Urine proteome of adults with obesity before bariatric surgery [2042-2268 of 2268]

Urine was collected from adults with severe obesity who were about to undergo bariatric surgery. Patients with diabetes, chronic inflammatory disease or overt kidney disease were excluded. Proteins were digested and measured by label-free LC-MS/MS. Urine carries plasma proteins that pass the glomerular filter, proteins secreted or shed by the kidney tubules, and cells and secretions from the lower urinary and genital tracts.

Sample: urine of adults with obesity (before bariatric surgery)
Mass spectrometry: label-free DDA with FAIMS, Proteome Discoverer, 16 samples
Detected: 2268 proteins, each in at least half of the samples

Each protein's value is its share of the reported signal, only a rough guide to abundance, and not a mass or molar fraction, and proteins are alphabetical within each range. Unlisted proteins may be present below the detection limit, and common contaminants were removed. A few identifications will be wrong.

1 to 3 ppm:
Tartrate-resistant acid phosphatase type 5 (ACP5)
Disintegrin and metalloproteinase domain-containing protein 10 (ADAM10)
ADP-ribosylhydrolase ARH3 (ADPRS)
Aminoacyl tRNA synthase complex-interacting multifunctional protein 1 (AIMP1)
Angiopoietin-related protein 3 (ANGPTL3)
Rabankyrin-5 (ANKFY1)
AP-1 complex subunit mu-1 (AP1M1)
Sarcoplasmic/endoplasmic reticulum calcium ATPase 3 (ATP2A3)
V-type proton ATPase subunit S1 (ATP6AP1)
Complement C1q subcomponent subunit A (C1QA)
Uncharacterized protein C6orf132 (C6orf132)
Carbonic anhydrase 4 (CA4)
Calcyclin-binding protein (CACYBP)
Cold shock domain-containing protein E1 (CSDE1)
Casein kinase II subunit alpha (CSNK2A1)
Ephrin type-A receptor 4 (EPHA4)
Exocyst complex component 7 (EXOC7)
rRNA 2'-O-methyltransferase fibrillarin (FBL)
NADPH:adrenodoxin oxidoreductase, mitochondrial (FDXR)
Formin-binding protein 1-like (FNBP1L)
RNA-binding protein FUS (FUS)
Polypeptide N-acetylgalactosaminyltransferase 10 (GALNT10)
Putative glutamine amidotransferase-like class 1 domain-containing protein 3B, mitochondrial (GATD3B)
Hydroxymethylglutaryl-CoA lyase, mitochondrial (HMGCL)
Heterogeneous nuclear ribonucleoprotein R (HNRNPR)
Heat shock protein beta-8 (HSPB8)
MICOS complex subunit MIC60 (IMMT)
Intersectin-2 (ITSN2)
Protein lin-7 homolog A (LIN7A)
Dual specificity mitogen-activated protein kinase kinase 2 (MAP2K2)
Matrin-3 (MATR3)
Methylthioribose-1-phosphate isomerase (MRI1)
Myosin-10 (MYH10)
BOS complex subunit NCLN (NCLN)
Nucleolar protein 56 (NOP56)
Nuclear migration protein nudC (NUDC)
5-oxoprolinase (OPLAH)
PEST proteolytic signal-containing nuclear protein (PCNP)
Podocalyxin-like protein 2 (PODXL2)
Inositol hexakisphosphate and diphosphoinositol-pentakisphosphate kinase 2 (PPIP5K2)
Peroxiredoxin-4 (PRDX4)
cAMP-dependent protein kinase catalytic subunit alpha (PRKACA)
Pregnancy-specific beta-1-glycoprotein 11 (PSG11)
Receptor-type tyrosine-protein phosphatase O (PTPRO)
Pre-mRNA-splicing factor RBM22 (RBM22)
Seizure 6-like protein 2 (SEZ6L2)
Splicing factor 3A subunit 1 (SF3A1)
Mitochondrial 2-oxoglutarate/malate carrier protein (SLC25A11)
Electrogenic aspartate/glutamate antiporter SLC25A13, mitochondrial (SLC25A13)
Large neutral amino acids transporter small subunit 2 (SLC7A8)
Sorting nexin-12 (SNX12)
Protein phosphatase Slingshot homolog 3 (SSH3)
Thrombospondin type-1 domain-containing protein 7A (THSD7A)
Cell cycle control protein 50A (TMEM30A)
Transportin-1 (TNPO1)
Tubulin beta-2A chain (TUBB2A)
Ubiquitin carboxyl-terminal hydrolase isozyme L1 (UCHL1)
Vacuolar protein-sorting-associated protein 36 (VPS36)

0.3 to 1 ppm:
Acetoacetyl-CoA synthetase (AACS)
Short-chain specific acyl-CoA dehydrogenase, mitochondrial (ACADS)
Peroxisomal acyl-coenzyme A oxidase 3 (ACOX3)
Mitochondrial inner membrane m-AAA protease component AFG3L2 (AFG3L2)
GTP:AMP phosphotransferase AK3, mitochondrial (AK3)
Aldo-keto reductase family 1 member C2 (AKR1C2)
Alkaline phosphatase, tissue-nonspecific isozyme (ALPL)
AP-2 complex subunit beta (AP2B1)
AP-3 complex subunit sigma-1 (AP3S1)
Apolipoprotein B receptor (APOBR)
ADP-ribosylation factor-like protein 3 (ARL3)
BH3-interacting domain death agonist (BID)
PAT complex subunit CCDC47 (CCDC47)
Calcium homeostasis endoplasmic reticulum protein (CHERP)
Cysteine and histidine-rich domain-containing protein 1 (CHORDC1)
Collagen alpha-2(VI) chain (COL6A2)
Coatomer subunit epsilon (COPE)
COP9 signalosome complex subunit 2 (COPS2)
COP9 signalosome complex subunit 4 (COPS4)
COP9 signalosome complex subunit 5 (COPS5)
C3 and PZP-like alpha-2-macroglobulin domain-containing protein 8 (CPAMD8)
CTP synthase 1 (CTPS1)
Lipoamide acyltransferase component of branched-chain alpha-keto acid dehydrogenase complex, mitochondrial (DBT)
Discoidin domain-containing receptor 2 (DDR2)
DDRGK domain-containing protein 1 (DDRGK1)
Probable ATP-dependent RNA helicase DDX5 (DDX5)
Probable ATP-dependent RNA helicase DDX6 (DDX6)
Dysferlin (DYSF)
Elongation factor-like GTPase 1 (EFL1)
Epidermal growth factor receptor (EGFR)
Peroxisomal bifunctional enzyme (EHHADH)
Eukaryotic translation initiation factor 3 subunit B (EIF3B)
Engulfment and cell motility protein 1 (ELMO1)
Glycerophosphocholine cholinephosphodiesterase ENPP6 (ENPP6)
Epidermal growth factor receptor substrate 15 (EPS15)
Epidermal growth factor receptor substrate 15-like 1 (EPS15L1)
Erlin-1 (ERLIN1)
Electron transfer flavoprotein-ubiquinone oxidoreductase, mitochondrial (ETFDH)
Exocyst complex component 3 (EXOC3)
Protein NOXP20 (FAM114A1)
Protein FAM171A1 (FAM171A1)
Protein FAM3D (FAM3D)
Protein FAM83D (FAM83D)
Fibroblast growth factor receptor 3 (FGFR3)
Protein flightless-1 homolog (FLII)
GTPase-activating protein and VPS9 domain-containing protein 1 (GAPVD1)
Guanylate-binding protein 7 (GBP7)
N-acetyllactosaminide beta-1,6-N-acetylglucosaminyl-transferase (GCNT2)
Guanine nucleotide-binding protein subunit alpha-15 (GNA15)
HBS1-like protein (HBS1L)
E3 ubiquitin-protein ligase HECTD1 (HECTD1)
Probable E3 ubiquitin-protein ligase HERC4 (HERC4)
Homogentisate 1,2-dioxygenase (HGD)
Hexokinase-2 (HK2)
Hypoxanthine-guanine phosphoribosyltransferase (HPRT1)
Estradiol 17-beta-dehydrogenase 11 (HSD17B11)
Heat shock 70 kDa protein 14 (HSPA14)
Isoleucine--tRNA ligase, cytoplasmic (IARS1)
Interleukin-2 receptor subunit beta (IL2RB)
Isochorismatase domain-containing protein 1 (ISOC1)
Intelectin-1 (ITLN1)
Lysine--tRNA ligase (KARS1)
Sickle tail protein homolog (KIAA1217)
Kinesin-like protein KIF13B (KIF13B)
Mast/stem cell growth factor receptor Kit (KIT)
Importin subunit alpha-6 (KPNA5)
Leucine-rich repeat LGI family member 2 (LGI2)
Lon protease homolog, mitochondrial (LONP1)
Lanosterol synthase (LSS)
Latent-transforming growth factor beta-binding protein 1 (LTBP1)
Amine oxidase [flavin-containing] B (MAOB)
Dual specificity mitogen-activated protein kinase kinase 4 (MAP2K4)
Mitogen-activated protein kinase kinase kinase kinase 5 (MAP4K5)
Serine/threonine-protein kinase MARK2 (MARK2)
[F-actin]-monooxygenase MICAL1 (MICAL1)
Misshapen-like kinase 1 (MINK1)
Mannosyl-oligosaccharide glucosidase (MOGS)
MAGUK p55 subfamily member 7 (MPP7)
Large ribosomal subunit protein bL9m (MRPL9)
S-methyl-5'-thioadenosine phosphorylase (MTAP)
Nucleosome assembly protein 1-like 4 (NAP1L4)
Natural cytotoxicity triggering receptor 3 ligand 1 (NCR3LG1)
NLR family member X1 (NLRX1)
NAD(P)H dehydrogenase [quinone] 1 (NQO1)
Nuclear pore complex protein Nup93 (NUP93)
Platelet-activating factor acetylhydrolase IB subunit alpha2 (PAFAH1B2)
Serine/threonine-protein kinase PAK 2 (PAK2)
Protein mono-ADP-ribosyltransferase PARP9 (PARP9)
Protocadherin-19 (PCDH19)
Programmed cell death protein 4 (PDCD4)
Pyruvate dehydrogenase E1 component subunit beta, mitochondrial (PDHB)
Profilin-2 (PFN2)
Phosphatase and actin regulator 4 (PHACTR4)
Phosphopantothenate--cysteine ligase (PPCS)
Protein phosphatase 1F (PPM1F)
Protein phosphatase 1 regulatory subunit 12A (PPP1R12A)
Serine/threonine-protein phosphatase 4 regulatory subunit 1 (PPP4R1)
26S proteasome non-ATPase regulatory subunit 6 (PSMD6)
Prostaglandin reductase 2 (PTGR2)
Tyrosine-protein phosphatase non-receptor type 13 (PTPN13)
Apoptosis-associated speck-like protein containing a CARD (PYCARD)
Ras-related protein Rab-32 (RAB32)
Rap1 GTPase-GDP dissociation stimulator 1 (RAP1GDS1)
RNA-binding motif protein, X chromosome (RBMX)
Regulator of chromosome condensation (RCC1)
Lithostathine-1-beta (REG1B)
Reticulon-4 receptor (RTN4R)
SAM and SH3 domain-containing protein 1 (SASH1)
Saccharopine dehydrogenase-like oxidoreductase (SCCPDH)
Protein scribble homolog (SCRIB)
SCY1-like protein 2 (SCYL2)
Translocation protein SEC63 homolog (SEC63)
Semaphorin-6D (SEMA6D)
Septin-5 (SEPTIN5)
Serpin B10 (SERPINB10)
Splicing factor 3B subunit 1 (SF3B1)
Secreted frizzled-related protein 1 (SFRP1)
Sedoheptulokinase (SHPK)
Superkiller complex protein 2 (SKIC2)
Vacuolar-sorting protein SNF8 (SNF8)
U5 small nuclear ribonucleoprotein 200 kDa helicase (SNRNP200)
Sorting nexin-27 (SNX27)
Sorting nexin-5 (SNX5)
Ankyrin repeat domain-containing protein SOWAHC (SOWAHC)
C-Jun-amino-terminal kinase-interacting protein 4 (SPAG9)
Sequestosome-1 (SQSTM1)
CMP-N-acetylneuraminate-beta-galactosamide-alpha-2,3-sialyltransferase 4 (ST3GAL4)
Type 2 lactosamine alpha-2,3-sialyltransferase (ST3GAL6)
STE20-related kinase adapter protein beta (STRADB)
Serine/threonine-protein kinase TAO3 (TAOK3)
Tubulointerstitial nephritis antigen-like (TINAGL1)
TIP41-like protein (TIPRL)
Tumor necrosis factor alpha-induced protein 2 (TNFAIP2)
182 kDa tankyrase-1-binding protein (TNKS1BP1)
Torsin-1A-interacting protein 2 (TOR1AIP2)
Tumor protein D54 (TPD52L2)
Tetratricopeptide repeat protein 38 (TTC38)
Thioredoxin reductase 1, cytoplasmic (TXNRD1)
Ubiquitin-protein ligase E3C (UBE3C)
Cytochrome b-c1 complex subunit 9 (UQCR10)
Cytochrome b-c1 complex subunit 8 (UQCRQ)
Proto-oncogene vav (VAV1)
Vacuolar protein sorting-associated protein 51 homolog (VPS51)
Xaa-Pro aminopeptidase 1 (XPNPEP1)

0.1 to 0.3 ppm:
RAC-beta serine/threonine-protein kinase (AKT2)
Oxygen-dependent coproporphyrinogen-III oxidase, mitochondrial (CPOX)
Cullin-1 (CUL1)
Extended synaptotagmin-2 (ESYT2)
Insulin-like growth factor-binding protein 4 (IGFBP4)
Laminin subunit alpha-5 (LAMA5)
Hepatocyte growth factor receptor (MET)
72 kDa type IV collagenase (MMP2)
p53 apoptosis effector related to PMP-22 (PERP)
Ras-related protein Rab-43 (RAB43)
Antiviral innate immune response receptor RIG-I (RIGI)
E3 ubiquitin-protein ligase RNF213 (RNF213)
Ras suppressor protein 1 (RSU1)
Protein S100-A13 (S100A13)
FACT complex subunit SSRP1 (SSRP1)
STAM-binding protein (STAMBP)
Signal transducer and activator of transcription 6 (STAT6)
Sulfotransferase 1A1 (SULT1A1)
Tubulin-folding cofactor B (TBCB)
Transcription factor A, mitochondrial (TFAM)
Heat shock protein 75 kDa, mitochondrial (TRAP1)
Splicing factor U2AF 35 kDa subunit (U2AF1)
Ubiquitin carboxyl-terminal hydrolase 15 (USP15)
Zinc finger CCCH-type antiviral protein 1 (ZC3HAV1)

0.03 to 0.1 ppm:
Importin-7 (IPO7)